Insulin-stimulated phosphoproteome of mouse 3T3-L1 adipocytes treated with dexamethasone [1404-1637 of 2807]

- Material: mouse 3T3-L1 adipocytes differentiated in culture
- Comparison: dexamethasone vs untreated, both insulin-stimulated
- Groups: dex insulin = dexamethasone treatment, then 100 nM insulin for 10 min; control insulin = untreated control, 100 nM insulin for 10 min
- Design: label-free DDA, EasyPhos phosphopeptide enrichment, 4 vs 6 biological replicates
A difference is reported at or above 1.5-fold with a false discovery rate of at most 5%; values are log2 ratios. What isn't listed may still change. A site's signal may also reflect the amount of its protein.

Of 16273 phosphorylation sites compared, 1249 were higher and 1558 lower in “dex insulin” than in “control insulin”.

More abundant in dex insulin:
- Eepd1 S10 [Q3TGW2]	+1.0, 4/4 agree, q=0.04
- Camkk2 S495 [Q8C078]	+1.0, 4/4 agree, q=0.0001
- Ahnak S385 [E9Q616]	+1.0, 4/4 agree, q=0.002
- Apbb2 S330 [Q9DBR4]	+1.0, 4/4 agree, q=0.02
- Lmnb2 S427 [P21619]	+1.0, 4/4 agree, q=0.0001
- Bod1l S2686 and/or S2689 [E9Q6J5]	+1.0, 4/4 agree, q=0.03
- Bnip3l S81 [Q9Z2F7]	+1.0, 3/3 agree, q=0.04
- Plekhg5 S234 [Q66T02]	+1.0, 4/4 agree, q=0.005
- Sash1 S723 [P59808]	+1.0, 4/4 agree, q=0.003
- Znf503 S241 [Q7TMA2]	+1.0, 4/4 agree, q=0.007
- Thrap3 S268 [Q569Z6]	+1.0, 4/4 agree, q=0.002
- Aak1 T604 [Q3UHJ0]	+1.0, 4/4 agree, q=7e-05
- Lgalsl S25 [Q8VED9]	+1.0, 4/4 agree, q=0.0006
- Bnip3 S60 [O55003]	+1.0, 4/4 agree, q=0.03
- Cobll1 S1215 [Q3UMF0]	+1.0, 4/4 agree, q=0.0008
- Cpeb4 S252 and/or S255 [Q7TN98]	+1.0, 4/4 agree, q=0.006
- Zfp36l1 S92 [P23950]	+1.0, 4/4 agree, q=0.003
- Bcl9 T155 [Q9D219]	+1.0, 4/4 agree, q=0.02
- Bclaf1 S529 [Q8K019]	+1.0, 4/4 agree, q=0.0009
- Bclaf1 T400 [Q8K019]	+1.0, 4/4 agree, q=0.002
- Bltp3b S952 [A2RSJ4]	+1.0, 4/4 agree, q=0.003
- Srrm2 S250 [Q8BTI8]	+1.0, 4/4 agree, q=0.05
- Erbin S869 [Q80TH2]	+1.0, 4/4 agree, q=0.001
- Pml T535 [Q60953]	+1.0, 4/4 agree, q=0.03
- Foxo4 S230 [Q9WVH3]	+1.0, 4/4 agree, q=0.002
- Prkar2a S96 [P12367]	+1.0, 4/4 agree, q=0.0007
- Rif1 S1421 [Q6PR54]	+1.0, 3/3 agree, q=0.03
- Traf3ip1 S316 [Q149C2]	+1.0, 4/4 agree, q=0.04
- Pafah1b2 T220 [Q61206]	+1.0, 4/4 agree, q=0.006
- Tacc2 S141 [Q9JJG0]	+1.0, 3/3 agree, q=0.05
- Fam13a S287 [Q8BGI4]	+1.0, 4/4 agree, q=0.001
- Fam13a S322 [Q8BGI4]	+1.0, 4/4 agree, q=0.006
- Lmod1 S19 [Q8BVA4]	+1.0, 3/3 agree, q=0.04
- Fxyd1 S82 [Q9Z239]	+1.0, 4/4 agree, q=0.01
- Mdh2 S51 [P08249]	+1.0, 4/4 agree, q=0.0007
- Prrc2a S1382 [Q7TSC1]	+1.0, 4/4 agree, q=0.003
- Dnttip2 S137 [Q8R2M2]	+1.0, 4/4 agree, q=0.0007
- Dnttip2 S133 [Q8R2M2]	+1.0, 4/4 agree, q=0.0007
- Eva1b T149 [Q8K2Y3]	+1.0, 4/4 agree, q=0.003
- Lmna S390 and/or S392 [P48678]	+1.0, 4/4 agree, q=0.0002
- Zc3h13 T363 [E9Q784]	+1.0, 4/4 agree, q=0.007
- Atf7 S246 [Q8R0S1]	+1.0, 2/2 agree, q=0.02
- Zfhx4 S2806 [Q9JJN2]	+1.0, 4/4 agree, q=0.02
- Trafd1 S450 [Q3UDK1]	+1.0, 4/4 agree, q=0.004
- Camkk1 S458 [Q8VBY2]	+1.0, 4/4 agree, q=0.04
- Srsf3 S154 [P84104]	+1.0, 4/4 agree, q=0.006
- Arhgef5 S782 [E9Q7D5]	+1.0, 4/4 agree, q=0.007
- Ncor1 T1493 [Q60974]	+1.0, 4/4 agree, q=0.01
- Hspe1 S51 [Q64433]	+1.0, 4/4 agree, q=0.002
- Brd4 S1054 [Q9ESU6]	+0.9, 4/4 agree, q=0.0004
- Prrc2c S1516 [Q3TLH4]	+0.9, 4/4 agree, q=0.004
- Amotl2 T594 [Q8K371]	+0.9, 4/4 agree, q=0.03
- Yap1 T128 [P46938]	+0.9, 2/2 agree, q=0.04
- Mtres1 S106 [Q9CQF4]	+0.9, 4/4 agree, q=0.0009
- R3hdm1 S1007 [E9Q9Q2]	+0.9, 4/4 agree, q=0.002
- Snn S49 [P61807]	+0.9, 4/4 agree, q=0.002
- Bclaf1 S198 [Q8K019]	+0.9, 4/4 agree, q=0.003
- Cep350 S691 [E9Q309]	+0.9, 4/4 agree, q=0.01
- Nherf1 S275 [P70441]	+0.9, 4/4 agree, q=0.0006
- Nin S1189 [Q61043]	+0.9, 4/4 agree, q=0.01
- Zc3h6 S199 [Q8BYK8]	+0.9, 4/4 agree, q=0.003
- Set S30 [Q9EQU5]	+0.9, 4/4 agree, q=0.0004
- Eps15l1 T364 [Q60902]	+0.9, 4/4 agree, q=0.01
- Lnpk S411 [Q7TQ95]	+0.9, 4/4 agree, q=0.001
- Nol8 S300 [Q3UHX0]	+0.9, 4/4 agree, q=0.007
- Son S1977 [Q9QX47]	+0.9, 4/4 agree, q=0.003
- Znf185 S18 [Q62394]	+0.9, 4/4 agree, q=0.0002
- Atl2 S24 [Q6PA06]	+0.9, 4/4 agree, q=0.02
- Mitf S414 [Q08874]	+0.9, 4/4 agree, q=0.02
- Sorbs1 T1207 [Q62417]	+0.9, 4/4 agree, q=0.01
- Sh3pxd2a S812 [O89032]	+0.9, 4/4 agree, q=0.0005
- Ctnnd1 S268 [P30999]	+0.9, 4/4 agree, q=0.002
- Bbx S811 [Q8VBW5]	+0.9, 4/4 agree, q=0.007
- Mia2 S1178 [Q91ZV0]	+0.9, 4/4 agree, q=0.0003
- Sec16a S1245 [E9QAT4]	+0.9, 4/4 agree, q=0.02
- Cep170b S340 [Q80U49]	+0.9, 4/4 agree, q=0.005
- Mavs S175 [Q8VCF0]	+0.9, 3/3 agree, q=0.03
- Hdgfl2 S229 [Q3UMU9]	+0.9, 4/4 agree, q=0.03
- Znrf2 S141 and/or S147 [Q71FD5]	+0.9, 4/4 agree, q=0.006
- Hdgfl2 S239 [Q3UMU9]	+0.9, 4/4 agree, q=0.02
- Slc9a1 S603 [Q61165]	+0.9, 4/4 agree, q=0.002
- Bckdha Y342 [P50136]	+0.9, 4/4 agree, q=0.03
- Son S2027 and/or S2029 and/or S2031 [Q9QX47]	+0.9, 4/4 agree, q=0.003
- Phc3 S659 [Q8CHP6]	+0.9, 4/4 agree, q=0.001
- Ahnak S2948 [E9Q616]	+0.9, 4/4 agree, q=0.006
- Ubxn7 S373 [Q6P5G6]	+0.9, 4/4 agree, q=0.0003
- Cavin2 S308 [Q63918]	+0.9, 4/4 agree, q=0.002
- Fam13a S325 [Q8BGI4]	+0.9, 4/4 agree, q=0.009
- Pinx1 T228 [Q9CZX5]	+0.9, 4/4 agree, q=0.006
- Etv6 S185 and/or S194 [P97360]	+0.9, 4/4 agree, q=0.002
- Cav1 S9 [P49817]	+0.9, 4/4 agree, q=0.004
- Slc2a4 T486 [P14142]	+0.9, 4/4 agree, q=0.02
- Phrf1 S1379 [A6H619]	+0.9, 4/4 agree, q=0.0007
- Srrm2 S2262 [Q8BTI8]	+0.9, 4/4 agree, q=0.04
- Sik2 S358 [Q8CFH6]	+0.9, 4/4 agree, q=0.003
- Srrm2 S762 [Q8BTI8]	+0.9, 4/4 agree, q=0.01
- Klc4 S565 [Q9DBS5]	+0.9, 4/4 agree, q=0.0004
- Btf3 S199 [Q64152]	+0.9, 4/4 agree, q=0.0009
- Srrm1 S550 [Q52KI8]	+0.9, 3/3 agree, q=0.001
- Hspe1 S57 [Q64433]	+0.9, 4/4 agree, q=0.002
- Fcho2 T491 [Q3UQN2]	+0.9, 3/3 agree, q=0.04
- Trip10 S351 [Q8CJ53]	+0.9, 4/4 agree, q=0.01
- Cic S774 [Q924A2]	+0.9, 4/4 agree, q=0.01
- Srsf9 S198 and/or S200 [Q9D0B0]	+0.9, 4/4 agree, q=0.003
- Atf7 Y162 [Q8R0S1]	+0.9, 4/4 agree, q=0.02
- Tns1 S792 [E9Q0S6]	+0.9, 4/4 agree, q=0.0008
- Bnip3 S88 [O55003]	+0.9, 4/4 agree, q=0.0003
- Wapl S226 [Q65Z40]	+0.9, 4/4 agree, q=0.002
- Nolc1 T572 [E9Q5C9]	+0.9, 4/4 agree, q=0.02
- Frs2 T132 [Q8C180]	+0.9, 2/2 agree, q=0.03
- Polr1g T189 [Q76KJ5]	+0.9, 2/2 agree, q=0.01
- Tmcc1 S378 [Q69ZZ6]	+0.9, 4/4 agree, q=0.0003
- Mast3 S1215 [Q3U214]	+0.9, 3/3 agree, q=0.04
- Prune2 S2093 [Q52KR3]	+0.9, 4/4 agree, q=0.01
- Hirip3 S575 [Q8BLH7]	+0.9, 4/4 agree, q=0.01
- Plin1 S81 [Q8CGN5]	+0.9, 4/4 agree, q=0.004
- Taf3 T333 [Q5HZG4]	+0.9, 3/3 agree, q=0.009

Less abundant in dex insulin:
- Parva S4 and/or S8 [Q9EPC1]	-1.2, 4/4 agree, q=6e-05
- Mtus1 S1195 [Q5HZI1]	-1.2, 4/4 agree, q=0.03
- Srpk1 S309 [O70551]	-1.2, 2/2 agree, q=0.006
- Irs1 T448 [P35569]	-1.2, 4/4 agree, q=0.0007
- Vps50 S496 [Q8CI71]	-1.2, 4/4 agree, q=0.007
- Nfkb2 T439 [Q9WTK5]	-1.2, 4/4 agree, q=0.03
- Slc39a3 S131 [Q99K24]	-1.2, 4/4 agree, q=0.05
- Ddx20 S568 [Q9JJY4]	-1.2, 2/2 agree, q=0.03
- Dock7 S182 [Q8R1A4]	-1.2, 4/4 agree, q=0.04
- Akap12 S682 and/or S683 and/or S684 [Q9WTQ5]	-1.2, 4/4 agree, q=0.04
- Hadhb S412 [Q99JY0]	-1.2, 4/4 agree, q=0.0002
- Arhgef10 S34 [Q8C033]	-1.2, 3/3 agree, q=0.02
- Add3 S42 [Q9QYB5]	-1.2, 4/4 agree, q=0.004
- Dst S2862 [Q91ZU6]	-1.2, 3/3 agree, q=0.02
- Map1a S644 [Q9QYR6]	-1.2, 4/4 agree, q=0.0005
- Eef2k S469 [O08796]	-1.2, 4/4 agree, q=0.0002
- Dip2b T70 [Q3UH60]	-1.2, 2/2 agree, q=0.02
- Itprid2 S745 [Q922B9]	-1.2, 4/4 agree, q=0.04
- Trps1 S216 [Q925H1]	-1.2, 4/4 agree, q=0.0003
- Adgrl2 S1458 [Q8JZZ7]	-1.2, 4/4 agree, q=0.0002
- Macf1 S57 [Q9QXZ0]	-1.2, 4/4 agree, q=0.0007
- Arhgap31 S1093 [A6X8Z5]	-1.2, 3/3 agree, q=0.04
- Zfhx3 S2634 [Q61329]	-1.2, 2/2 agree, q=0.007
- Glcci1 S98 [Q8K3I9]	-1.2, 4/4 agree, q=0.05
- Arid1a S1185 [A2BH40]	-1.2, 3/3 agree, q=0.04
- Huwe1 S2362 [Q7TMY8]	-1.2, 3/3 agree, q=0.02
- Lyst S1498 [P97412]	-1.2, 2/2 agree, q=0.02
- Zswim8 S48 [Q3UHH1]	-1.2, 2/2 agree, q=0.008
- Gys1 S672 [Q9Z1E4]	-1.2, 4/4 agree, q=0.0004
- Col6a3 S1780 [E9PWQ3]	-1.2, 3/3 agree, q=0.007
- Txnrd3 S50 [Q99MD6]	-1.2, 4/4 agree, q=0.0007
- Epb41l1 T475 [Q9Z2H5]	-1.2, 4/4 agree, q=0.004
- Cds2 S20 [Q99L43]	-1.2, 4/4 agree, q=0.01
- Trps1 S127 [Q925H1]	-1.2, 4/4 agree, q=0.0001
- Rcn1 S74 [Q05186]	-1.1, 4/4 agree, q=0.002
- Mical1 S781 [Q8VDP3]	-1.1, 3/3 agree, q=0.008
- Add3 S423 [Q9QYB5]	-1.1, 4/4 agree, q=0.009
- Plpp3 S19 [Q99JY8]	-1.1, 4/4 agree, q=0.0002
- Map4k4 S629 [P97820]	-1.1, 4/4 agree, q=0.0005
- Gys1 S649 [Q9Z1E4]	-1.1, 4/4 agree, q=0.002
- Trarg1 S85 [Q8C838]	-1.1, 4/4 agree, q=8e-05
- Trps1 S1081 [Q925H1]	-1.1, 4/4 agree, q=0.01
- Cdc42bpa S1706 [Q3UU96]	-1.1, 4/4 agree, q=0.0004
- Pfkfb3 S507 [A7UAK5]	-1.1, 4/4 agree, q=0.01
- Eif4ebp1 Y33 [Q60876]	-1.1, 4/4 agree, q=0.001
- Marcks S160 [P26645]	-1.1, 4/4 agree, q=0.003
- Sipa1l2 S366 and/or T368 [Q80TE4]	-1.1, 3/3 agree, q=0.04
- Map9 S260 [Q3TRR0]	-1.1, 4/4 agree, q=0.01
- Eif4ebp1 S64 [Q60876]	-1.1, 4/4 agree, q=0.008
- Znf318 S2192 [Q99PP2]	-1.1, 4/4 agree, q=0.05
- Arhgef2 S931 [Q60875]	-1.1, 4/4 agree, q=0.0008
- Zbed6 S383 [D2EAC2]	-1.1, 4/4 agree, q=0.01
- Ccdc88a S1702 [Q5SNZ0]	-1.1, 3/3 agree, q=0.02
- Tnks1bp1 T890 [P58871]	-1.1, 4/4 agree, q=0.02
- Trappc12 S314 [Q8K2L8]	-1.1, 4/4 agree, q=0.01
- Sipa1l2 S163 [Q80TE4]	-1.1, 4/4 agree, q=0.0009
- Map1a S1789 [Q9QYR6]	-1.1, 4/4 agree, q=0.0002
- Kdm4a T361 [Q8BW72]	-1.1, 3/3 agree, q=0.02
- Gpd1 S283 [P13707]	-1.1, 4/4 agree, q=0.009
- Itsn2 S217 [Q9Z0R6]	-1.1, 2/2 agree, q=0.04
- Slc16a1 T462 [P53986]	-1.1, 4/4 agree, q=7e-05
- Trpm7 S1386 [Q923J1]	-1.1, 4/4 agree, q=0.01
- Sh3pxd2b S551 [A2AAY5]	-1.1, 4/4 agree, q=0.0002
- Gys1 Y675 [Q9Z1E4]	-1.1, 4/4 agree, q=0.01
- Prkaca S339 [P05132]	-1.1, 4/4 agree, q=0.02
- Ptpn12 S588 [P35831]	-1.1, 3/3 agree, q=0.04
- Raf1 S621 [Q99N57]	-1.1, 4/4 agree, q=0.0009
- Stat1 S727 [P42225]	-1.1, 3/3 agree, q=0.003
- Sltm S93 [Q8CH25]	-1.1, 3/3 agree, q=0.03
- Lrig1 S1067 [P70193]	-1.1, 4/4 agree, q=0.04
- Brat1 S685 [Q8C3R1]	-1.1, 4/4 agree, q=0.008
- Mast3 S168 [Q3U214]	-1.1, 4/4 agree, q=0.004
- Ptpn14 S578 [Q62130]	-1.1, 3/3 agree, q=0.004
- Irs1 S307 [P35569]	-1.1, 4/4 agree, q=0.003
- Map1a T1633 [Q9QYR6]	-1.1, 3/3 agree, q=0.04
- Pacs1 S538 and/or T539 [Q8K212]	-1.1, 4/4 agree, q=0.004
- Gprc5b S355 [Q923Z0]	-1.1, 4/4 agree, q=9e-05
- Akap12 S489 [Q9WTQ5]	-1.1, 3/3 agree, q=0.02
- Grk5 S589 [Q8VEB1]	-1.1, 4/4 agree, q=0.02
- Grk5 S586 [Q8VEB1]	-1.1, 4/4 agree, q=0.02
- Map7d1 S460 [A2AJI0]	-1.1, 3/3 agree, q=0.005
- Dnmt3a S102 [O88508]	-1.1, 4/4 agree, q=0.0009
- Trps1 S1085 [Q925H1]	-1.1, 4/4 agree, q=0.01
- Trarg1 S79 [Q8C838]	-1.1, 4/4 agree, q=0.007
- Als2 S477 [Q920R0]	-1.1, 4/4 agree, q=0.001
- Plpp3 S298 [Q99JY8]	-1.1, 3/3 agree, q=0.007
- Mid1ip1 S71 [Q9CQ20]	-1.1, 4/4 agree, q=0.02
- Twist1 S68 [P26687]	-1.1, 4/4 agree, q=0.006
- Lrba S994 [Q9ESE1]	-1.1, 3/3 agree, q=0.02
- Sh3d19 S274 [Q91X43]	-1.1, 4/4 agree, q=0.004
- Vgll4 S107 and/or S109 [Q80V24]	-1.1, 4/4 agree, q=0.0005
- Irs1 T525 [P35569]	-1.1, 4/4 agree, q=0.01
- Dtx2 Y224 [Q8R3P2]	-1.1, 3/3 agree, q=0.006
- Lbr S71 [Q3U9G9]	-1.1, 4/4 agree, q=0.008
- Slc27a1 S468 [Q60714]	-1.1, 2/2 agree, q=0.01
- Fchsd2 S681 [Q3USJ8]	-1.1, 4/4 agree, q=0.003
- Acsl1 S621 [P41216]	-1.1, 4/4 agree, q=0.001
- Filip1l S1047 [Q6P6L0]	-1.1, 4/4 agree, q=0.004
- Ccdc88a S1677 [Q5SNZ0]	-1.1, 4/4 agree, q=7e-05
- Pcyt1a S319 [P49586]	-1.1, 4/4 agree, q=0.0001
- Myo9a S1736 [Q8C170]	-1.1, 4/4 agree, q=0.0009
- Apool S210 [Q78IK4]	-1.1, 4/4 agree, q=0.007
- Tgoln1 S28 [Q62313]	-1.1, 4/4 agree, q=9e-05
- Maco1 S332 [Q7TQE6]	-1.1, 4/4 agree, q=0.0009
- Adam17 S770 [Q9Z0F8]	-1.1, 2/2 agree, q=0.03
- Pfkfb3 S496 [A7UAK5]	-1.1, 4/4 agree, q=0.01
- Dennd5a T1079 [Q6PAL8]	-1.1, 4/4 agree, q=0.002
- Arhgap29 S920 [Q8CGF1]	-1.1, 4/4 agree, q=0.01
- Marcksl1 S104 [P28667]	-1.1, 4/4 agree, q=0.0009
- Vim Y53 [P20152]	-1.1, 4/4 agree, q=0.02
- Ranbp10 S386 [Q6VN19]	-1.1, 4/4 agree, q=0.001
- Trip12 T1410 [G5E870]	-1.1, 4/4 agree, q=0.04
- Slc20a2 S268 [Q80UP8]	-1.1, 4/4 agree, q=0.0004
- Tp53bp1 S382 [P70399]	-1.1, 4/4 agree, q=0.04
- Ap3d1 S760 [O54774]	-1.1, 4/4 agree, q=0.0008
- Arhgef2 S151 [Q60875]	-1.1, 4/4 agree, q=0.03
- Map3k4 S1126 [O08648]	-1.1, 3/3 agree, q=0.002